## CELE_T01G1.4 (Ditrans,polycis-polyprenyl diphosphate synthase ((2E,6E)-farnesyl diphosphate specific)) in Caenorhabditis elegans

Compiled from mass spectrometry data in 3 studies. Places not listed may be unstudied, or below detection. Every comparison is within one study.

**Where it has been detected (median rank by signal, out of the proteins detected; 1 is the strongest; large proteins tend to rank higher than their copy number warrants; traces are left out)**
- young adult: rank 2800 of 5400 (1 study)

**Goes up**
- ufd-3 mutant vs wild type [whole Caenorhabditis elegans worms]: quantified only in ufd-3 mutant (n=3)

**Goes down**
- UV-B (60 mJ/cm2, 6 h) vs mock treatment [whole L1 larvae of Caenorhabditis elegans (wild type N2)]: 15x (n=5)
- UV-B (60 mJ/cm2, 6 h) vs mock treatment [whole L1 larvae of Caenorhabditis elegans lin-52(n771) mutants]: 19x (n=5)